bfr-II, Bacterioferritin in Pseudomonas putida

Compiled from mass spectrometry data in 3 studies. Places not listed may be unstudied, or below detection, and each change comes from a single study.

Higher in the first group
- CRISPRi PP_0813+PP_0814+PP_0815 vs control strain [Pseudomonas putida KT2440 CRISPRi strains engineered for isoprenol production]: 1.8× (n=3)
- 30 mM NaF vs no NaF in PP_3125 deletion [Pseudomonas putida KT2440 cells in early exponential growth]: 5× (n=3)

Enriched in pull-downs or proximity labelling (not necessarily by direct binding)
- PQQ8 probe vs native PQQ [Pseudomonas putida KT2440 cells labeled in situ and enriched on streptavidin]: 2.4× (n=4)